## SAOUHSC_01499 Uncharacterized protein, Staphylococcus aureus [Q2FYF3]

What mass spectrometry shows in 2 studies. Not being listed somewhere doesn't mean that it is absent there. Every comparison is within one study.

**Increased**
• Staphylococcus aureus NCTC 8325 cultures in exponential growth phase | 3.13 µM I16 vs DMSO, exponential phase | 1.7× (n=3)

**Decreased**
• ciprofloxacin-resistant Staphylococcus aureus (strain NCTC 8325 background) | A549 cell infection environment vs TSB medium | 1.7× (n=3)
• ciprofloxacin-sensitive Staphylococcus aureus (strain NCTC 8325 background) | A549 cell infection environment vs TSB medium | 1.7× (n=3)